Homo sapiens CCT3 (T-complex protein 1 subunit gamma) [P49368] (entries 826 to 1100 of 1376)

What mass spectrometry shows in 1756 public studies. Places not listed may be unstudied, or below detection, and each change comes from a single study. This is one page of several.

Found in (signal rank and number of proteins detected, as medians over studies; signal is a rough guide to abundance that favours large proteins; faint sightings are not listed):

* hepatocytes: #540 of 3500 (7 studies, 410 to 730)
* hepatocyte spheroids: #520 of 3200 (3 studies, 360 to 740)
* HepaRG cells: #440 of 2200 (3 studies, 200 to 470)
* tumor interstitial fluid: #440 of 2200 (1 study)
* Huh-7 Lunet cells: #490 of 2700 (1 study)
* rectal cancer: #600 of 4000 (1 study)
* ovary: #570 of 3600 (2 studies, 490 to 650)
* spleen: #540 of 3200 (1 study)
* articular cartilage: #590 of 3800 (2 studies, 310 to 870)
* tear fluid: #500 of 2700 (6 studies, 220 to 790)
* heart left ventricle: #540 of 3100 (5 studies, 250 to 1200)
* lymph node perfusate: #370 of 1500 (1 study)
* WM989-A6-G3 cells: #160 of 280 (1 study)
* lung alveoli: #400 of 1700 (1 study)
* mural thrombus: #410 of 1700 (1 study)
* vestibular schwannoma: #230 of 530 (1 study)
* Huh7 cells (Homo sapiens with Dengue virus): #430 of 1800 (1 study)
* leukocytes: #300 of 880 (1 study)
* skeletal muscle fibers: #470 of 2200 (7 studies, 88 to 740)
* carotid atherosclerotic plaque: #560 of 3000 (2 studies, 330 to 790)
* infrarenal aorta: #500 of 2300 (1 study)
* melanoma tumor: #550 of 2700 (1 study)
* oral squamous cell carcinoma tissue: #440 of 1700 (1 study)
* hepatocyte-like cells: #610 of 3300 (1 study)
* synovial fibroblasts: #680 of 4100 (2 studies, 260 to 1100)
* gingival crevicular fluid (Homo sapiens with microbial community): #530 of 2500 (1 study)
* placenta: #430 of 1600 (3 studies, 300 to 910)
* pheochromocytoma cells: #660 of 3600 (1 study)
* tonsil: #660 of 3600 (2 studies, 640 to 690)
* gingiva: #430 of 1400 (1 study)
* fibroblastic foci: #510 of 2000 (2 studies, 470 to 540)
* olfactory mucosa: #660 of 3300 (1 study)
* umbilical artery: #260 of 500 (1 study)
* right atrial appendage: #720 of 3900 (1 study)
* kidney stone: #230 of 400 (1 study)
* uterosacral ligament: #350 of 870 (1 study)
* small intestine epithelium: #360 of 890 (1 study)
* decidua: #520 of 1900 (1 study)
* semen: #430 of 1300 (2 studies, 410 to 440)
* B cells: #650 of 2900 (3 studies, 420 to 1100)
* trigeminal ganglion: #580 of 2300 (1 study)
* peripheral nerve: #260 of 450 (1 study)
* sural nerve: #370 of 920 (1 study)
* muscle-tendon tissue: #680 of 3000 (1 study)
* cerebellar cortex: #420 of 1100 (2 studies, 140 to 700)
* lymph node: #560 of 2000 (1 study)
* pancreatic tumor stroma: #550 of 1900 (1 study)
* aortic valve: #780 of 3800 (1 study)
* inner limiting membrane: #330 of 670 (1 study)
* nasal secretions: #480 of 1400 (1 study)
* subcutaneous adipose tissue: #710 of 3100 (4 studies, 340 to 870)
* bile duct: #670 of 2800 (2 studies, 600 to 740)
* bile: #580 of 2000 (2 studies, 550 to 620)
* mature scar: #490 of 1400 (1 study)
* anus: #660 of 2600 (1 study)
* drain fluid: #510 of 1500 (1 study)
* dental pulp: #390 of 870 (1 study)
* follicular fluid: #420 of 980 (1 study)
* femoral artery: #800 of 3600 (1 study)
* soleus muscle: #910 of 4700 (2 studies, 830 to 990)
* epiretinal membrane: #450 of 1200 (1 study)
* heart: #700 of 2800 (5 studies, 220 to 870)
* left ventricle myocardium: #710 of 2700 (2 studies, 650 to 760)
* MCF7-TR cells: #480 of 1300 (1 study)
* gastric tumor stroma: #540 of 1500 (1 study)
* brain parenchyma: #330 of 570 (1 study)
* interventricular septum: #1000 of 5400 (1 study)
* appendix: #630 of 2000 (1 study)
* skeletal muscle: #650 of 2100 (17 studies, middle half 520 to 830)
* amnion: #640 of 2100 (1 study)
* PEO1 cells: #1100 of 6300 (1 study)
* thyroid: #630 of 1900 (3 studies, 300 to 680)
* myocardium: #760 of 2800 (1 study)
* alveoli: #540 of 1400 (1 study)
* cervix: #310 of 460 (1 study)
* seminal vesicle: #630 of 1800 (1 study)
* inner annulus fibrosus: #460 of 970 (1 study)
* duodenum: #540 of 1300 (2 studies, 450 to 630)
* saliva: #520 of 1200 (1 study)
* blood plasma: #440 of 820 (2 studies, 200 to 680)
* seminal plasma: #430 of 780 (1 study)
* intestine: #770 of 2400 (2 studies, 650 to 900)
* outer annulus fibrosus: #620 of 1500 (1 study)
* gingival epithelial cells: #550 of 1100 (1 study)
* saliva (microbial community with Homo sapiens): #550 of 1100 (1 study)
* abdominal aorta: #410 of 600 (1 study)
* NP/inner annulus fibrosus: #530 of 990 (1 study)
* sputum: #800 of 2200 (2 studies, 790 to 800)
* surgical drain fluid: #700 of 1700 (1 study)
* tear fluid and conjunctival cells: #570 of 1100 (1 study)
* type 1 skeletal muscle fibers: #750 of 1900 (1 study)
* bronchoalveolar lavage fluid: #530 of 910 (3 studies, 520 to 710)
* type 2 skeletal muscle fibers: #780 of 1900 (1 study)
* mature monocyte-derived dendritic cells: #1100 of 3800 (1 study)
* right ventricle myocardium: #920 of 2600 (1 study)
* intracellular in epithelial cells (Pseudomonas aeruginosa with Homo sapiens): #1200 of 4200 (1 study)
* monocyte-derived mature dendritic cells: #1200 of 3900 (1 study)
* monocyte-derived mature dendritic cells (Homo sapiens with Human alphaherpesvirus 1): #1200 of 3900 (1 study)
* skin dermal-epidermal junction: #610 of 920 (1 study)
* mature monocyte-derived dendritic cells (Homo sapiens with human herpesvirus 1): #1200 of 3800 (1 study)
* mature monocyte-derived dendritic cells (Homo sapiens with human herpesvirus 2): #1300 of 3800 (1 study)
* sweat: #620 of 920 (2 studies, 600 to 640)
* monocyte-derived mature dendritic cells (Homo sapiens with Human alphaherpesvirus 2): #1300 of 3900 (1 study)
* urine: #990 of 2300 (2 studies, 970 to 1000)
* mammary xenograft tumor (Homo sapiens with Mus musculus): #2100 of 8100 (1 study)
* dental plaque (microbial community with Homo sapiens): #1700 of 2500 (1 study)

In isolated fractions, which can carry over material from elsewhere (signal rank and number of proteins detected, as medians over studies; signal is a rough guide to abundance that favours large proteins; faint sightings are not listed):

* MT-2 cells, culture medium (Homo sapiens with human T-lymphotropic virus 1): #14 of 830 (1 study)
* HEK293 cells, soluble fraction: #39 of 4300 (1 study)
* KE-37 cells, centrosomes: #34 of 3000 (1 study)
* K562 cells, NP-40-soluble fraction: #47 of 5400 (1 study)
* MIHA cells, extracellular vesicles: #32 of 1800 (1 study)
* iPSC-derived motor neurons, synaptosomes: #52 of 3300 (1 study)
* MIA PaCa-2 cells, membranes: #44 of 2300 (1 study)
* IMR-90 cells, insoluble fraction: #83 of 7300 (1 study)
* Jurkat cells, extracellular vesicles: #56 of 3100 (2 studies, 40 to 71)
* iPSC-derived cortical neurons, insoluble fraction: #57 of 3200 (1 study)
* primary NK cells, extracellular vesicles: #42 of 1700 (1 study)
* HCT116 cells, cytoplasm: #58 of 3000 (2 studies, 57 to 58)
* Expi293F cells, extracellular vesicles: #57 of 2900 (1 study)
* HEK293F cells, cytoplasm: #81 of 5700 (1 study)
* naive pluripotent stem cells, chromatin: #91 of 5600 (1 study)
* LoVo cells, extracellular vesicles: #55 of 2000 (1 study)
* SUIT-2 cells, culture medium: #54 of 1900 (1 study)
* apoptotic bodies, extracellular vesicles: #62 of 2200 (1 study)
* MHCC97L cells, extracellular vesicles: #50 of 1500 (1 study)
* HIPEC cells, extracellular vesicles (Homo sapiens with Human betaherpesvirus 5): #65 of 2300 (1 study)
* fibroblasts, organelles: #110 of 6700 (1 study)
* SHEP21N cells, membranes: #78 of 3200 (1 study)
* fibroblasts, cytosol (Homo sapiens with Murine respirovirus): #110 of 5900 (1 study)
* HEK293T cells, microsomes: #110 of 6400 (1 study)
* fibroblasts, cytosol: #110 of 6100 (1 study)
* fibroblasts, organelles (Homo sapiens with Murine respirovirus): #120 of 6700 (1 study)
* HEK293T cells, gel filtration complex fractions: #57 of 1500 (1 study)
* MCF-7 cells, extracellular vesicles: #68 of 2000 (4 studies, 21 to 180)
* Huh7 cells, cytoplasm: #120 of 5700 (1 study)
* HEK293T cells, FUS droplets: #76 of 2400 (1 study)
* MOLM-14 cells, extracellular vesicles: #85 of 2800 (1 study)
* MHCCLM3 cells, extracellular vesicles: #62 of 1500 (1 study)
* MDA-MB-231 cells, membranes: #110 of 4300 (1 study)
* BxPC-3 cells, extracellular vesicles: #100 of 3600 (2 studies, 82 to 120)
* fetal cortex cerebroids, soluble ECM fraction: #88 of 2800 (1 study)
* K562 cells, extracellular vesicles: #71 of 1700 (2 studies, 35 to 110)
* HEK293F cells, cytosol: #92 of 2900 (1 study)
* brain microvascular endothelial cells, extracellular vesicles (Homo sapiens with Escherichia coli): #60 of 1200 (1 study)
* U937 cells, culture medium: #80 of 2100 (1 study)
* NGP cells, plasma membrane: #130 of 5500 (1 study)
* fetal cortex cerebroids, cellular CHAPS-soluble fraction: #92 of 2700 (1 study)
* lung cancer cell lines, culture medium: #120 of 4100 (1 study)
* fibroblasts, mitochondria: #91 of 2300 (1 study)
* kidney organoids, cellular fraction: #120 of 4100 (1 study)
* MDA-MB-231 cells, nucleus: #140 of 4600 (1 study)
* BLaER1 cells, chromatin: #140 of 4800 (1 study)
* H522 cells, culture medium: #75 of 1300 (1 study)
* H1703 cells, culture medium: #70 of 1100 (1 study)
* MDA-MB-231 cells, culture medium: #110 of 2700 (3 studies, 110 to 310)
* colorectal cancer cell lines, culture medium: #140 of 4100 (1 study)
* HIPEC cells, extracellular vesicles: #110 of 2200 (1 study)
* T128 cells, cell surface: #120 of 2800 (1 study)
* SK-OV-3 cells, extracellular vesicles: #80 of 1200 (1 study)
* AGS cells, extracellular vesicles: #89 of 1400 (1 study)
* fetal cortex cerebroids, insoluble extracellular matrix fraction: #120 of 2500 (1 study)
* rhabdomyosarcoma cells, membranes: #160 of 4500 (1 study)
* MEG-01 cells, secretome: #120 of 2300 (1 study)
* IMR-90 cells, soluble fraction: #200 of 7100 (1 study)
* K562 cells, lysosomal insoluble fraction: #140 of 3600 (1 study)
* NCI-H2081 cells, culture medium: #92 of 1400 (1 study)
* NB-EBC1 cells, plasma membrane: #180 of 5000 (1 study)
* brain microvascular endothelial cells, culture medium: #110 of 1700 (1 study)
* PLB-985 cells, extracellular vesicles (Homo sapiens with Aspergillus fumigatus): #100 of 1500 (1 study)
* HCT116 cells, culture medium: #130 of 2400 (2 studies, 120 to 140)
* tumoroids, culture medium: #72 of 760 (1 study)
* HEK293 cells, cytosol: #120 of 2200 (2 studies, 62 to 180)
* PC-3 cells, membranes: #180 of 4600 (1 study)
* pancreatic cancer cell lines, cell surface: #160 of 3600 (1 study)
* KG-1a cells, SMA-resistant membranes: #140 of 2700 (1 study)
* breast cancer bone metastatic cells, Dact1 condensates: #89 of 1100 (1 study)
* MDA-MB-468 cells, culture medium: #130 of 2400 (1 study)
* BxPC-3 cells, extracellular vesicles (Homo sapiens with Rattus norvegicus): #87 of 960 (1 study)
* red blood cells, membranes: #93 of 1100 (1 study)
* PLB-985 cells, extracellular vesicles: #110 of 1500 (1 study)
* virions (Human betaherpesvirus 5 with Homo sapiens): #130 of 2300 (2 studies, 79 to 190)
* HNSCC cell lines, culture medium: #150 of 3000 (1 study)
* MIA PaCa-2 cells, culture medium: #140 of 2600 (2 studies, 140 to 150)
* retina, extracellular vesicles: #100 of 1300 (1 study)
* LAPC-4 cells, extracellular vesicles: #210 of 5600 (1 study)
* KM12L4a cells, culture medium: #150 of 2700 (1 study)
* U2OS cells, mitochondria-enriched membranes: #180 of 3900 (1 study)
* PNT2 cells, membranes: #160 of 3000 (1 study)
* DiFi cells, extracellular nanoparticles: #100 of 1300 (1 study)
* AMO-1 cells, cell surface: #150 of 2600 (3 studies, 130 to 410)
* SW1573 cells, culture medium: #91 of 970 (1 study)
* brain microvascular endothelial cells, extracellular vesicles: #120 of 1500 (3 studies, 46 to 140)
* cerebral cortex, microvessels: #230 of 6100 (1 study)
* LNCaP cells, extracellular vesicles: #180 of 3800 (1 study)
* engineered vascular tissue, ECM-enriched extract (guanidine): #260 of 7800 (1 study)
* trophectoderm stem cells, cell surface: #94 of 1000 (1 study)
* LoVo cells, culture medium: #140 of 2100 (1 study)
* HEK293T cells, extracellular vesicles: #150 of 2300 (4 studies, 110 to 200)
* iPSC-derived astrocytes, extracellular vesicles (Homo sapiens with JC polyomavirus): #180 of 3600 (1 study)
* pancreatic ductal adenocarcinoma cells, secretome: #170 of 3100 (1 study)
* iPSC-derived astrocytes, extracellular vesicles: #190 of 3600 (1 study)
* angular gyrus, Sarkosyl-soluble fraction: #200 of 4000 (1 study)
* seminal plasma, extracellular vesicles: #150 of 2200 (1 study)
* L363 cells, cell surface: #170 of 3000 (1 study)
* DOK cells, migrasomes: #150 of 2300 (1 study)
* engineered vascular tissue, soluble extract: #290 of 8100 (1 study)
* JEG-3 cells, extracellular vesicles (Homo sapiens with Zika virus): #130 of 1600 (1 study)
* MOLM-13 cells, mitochondria: #150 of 2100 (1 study)
* vascular smooth muscle cells, extracellular vesicles: #150 of 2300 (2 studies, 100 to 200)
* PANC-1 cells, extracellular vesicles: #160 of 2500 (1 study)
* RKO cells, culture medium: #150 of 2200 (1 study)
* iPSC-derived cardiac fibroblast matrix, decellularized extracellular matrix: #240 of 5700 (1 study)
* AGS cells, extracellular vesicles (Homo sapiens with Helicobacter pylori): #130 of 1600 (1 study)
* OVCAR-8 cells, cell surface: #120 of 1300 (1 study)
* K562 cells, lysosomes: #200 of 3700 (1 study)
* virions (Zaire ebolavirus with Homo sapiens): #190 of 3300 (1 study)
* spinal cord, synaptoneurosomes: #240 of 5500 (1 study)
* Ewing sarcoma xenograft tumors, plasma membrane (Homo sapiens with Mus musculus): #140 of 1800 (1 study)
* CD4+ T cells, extracellular vesicles: #100 of 1000 (1 study)
* H2228 cells, culture medium: #120 of 1300 (1 study)
* HT-29 cells, extracellular vesicles: #160 of 2300 (1 study)
* HD-MB03 cells, nucleus: #160 of 2200 (1 study)
* 16HBE14o- cells, microvesicles: #210 of 3800 (1 study)
* MIA PaCa-2 cells, cell surface: #120 of 1300 (1 study)
* H1975 cells, culture medium: #120 of 1200 (1 study)
* Jurkat cells, SMA-resistant membranes: #130 of 1500 (1 study)
* breast fibroblasts, extracellular vesicles: #120 of 1100 (1 study)
* cancer-associated fibroblasts, culture medium: #220 of 4100 (1 study)
* HCT116 cells, membranes: #190 of 3100 (2 studies, 110 to 270)
* HUVEC, culture medium: #190 of 3100 (1 study)
* 786-O cells, extracellular vesicles: #91 of 690 (1 study)
* OE21 cells, culture medium: #120 of 1200 (1 study)
* BEAS-2B cells, cytoplasm: #220 of 3800 (1 study)
* PANC-1 cells, culture medium: #170 of 2200 (2 studies, 120 to 220)
* trophectoderm stem cells, extracellular vesicles: #170 of 2300 (1 study)
* HEK293T cells, virus-like particles: #44 of 150 (1 study)
* HT-1197 cells, amyloid fraction: #140 of 1500 (1 study)
* HEK293 cells, extracellular vesicles: #100 of 770 (1 study)
* white matter, extracellular vesicles: #220 of 3500 (1 study)
* HPDE cells, culture medium: #160 of 2000 (1 study)
* foreskin fibroblasts, cytoplasm: #280 of 5900 (1 study)
* A549 cells, early endosomes (Homo sapiens with Influenza A virus): #320 of 7400 (1 study)
* H1650 cells, culture medium: #100 of 730 (1 study)
* kidney organoids, extracellular matrix: #220 of 3500 (1 study)
* HCC4018 cells, culture medium: #140 of 1500 (1 study)
* Huh7 cells, culture medium: #140 of 1400 (1 study)
* pancreatic stellate cells, culture medium: #170 of 2100 (1 study)
* HCT116 cells, extracellular vesicles: #130 of 1200 (2 studies, 89 to 180)
* 16HBE14o- cells, microvesicles (Homo sapiens with Mycobacteroides abscessus): #260 of 4500 (1 study)
* angular gyrus, sarkosyl-insoluble fraction: #330 of 7500 (1 study)
* pancreatic cancer cell lines, culture medium: #210 of 2900 (2 studies, 110 to 310)
* EBV B lymphoblastoid cells, cell surface: #200 of 2700 (1 study)
* LN-308 cells, culture medium: #120 of 1100 (1 study)
* MDA-MB-231 cells, cytosol: #250 of 4200 (1 study)
* 16HBE14o- cells, extracellular vesicles: #110 of 830 (1 study)
* SW480 cells, extracellular vesicles: #160 of 1600 (2 studies, 110 to 210)
* fibroblasts, nucleus (Homo sapiens with Murine respirovirus): #330 of 6600 (1 study)
* SU-DHL-5 cells, chromatin: #230 of 3400 (1 study)
* ARPE-19 cells, extracellular vesicles: #170 of 1700 (1 study)
* COLO 205 cells, extracellular vesicles: #180 of 2100 (1 study)
* KOPN-8 cells, cell surface: #190 of 2100 (1 study)
* fibroblasts, nucleus: #330 of 6600 (1 study)
* Caco-2 cells, culture medium: #180 of 2100 (2 studies, 120 to 240)
* cerebral cortex, synaptoneurosomes: #310 of 5400 (1 study)
* SK-BR-3 cells, membranes: #210 of 2500 (1 study)
* prostate cancer cells, culture medium: #250 of 3600 (2 studies, 200 to 300)
* RL95-2 cells, extracellular vesicles: #160 of 1400 (1 study)
* IMR-90 cells, lysosomes: #160 of 1300 (1 study)
* PANC-1 cells, cell surface: #160 of 1400 (1 study)
* HT-29 cells, culture medium: #200 of 2200 (1 study)
* RS4;11 cells, cell surface: #220 of 2600 (1 study)
* MDS-L cells, nucleus: #210 of 2400 (1 study)
* NBL-S cells, plasma membrane: #300 of 4800 (1 study)
* ARH-77 cells, cell surface: #220 of 2500 (1 study)
* pancreatic stellate cells, cell surface: #180 of 1800 (1 study)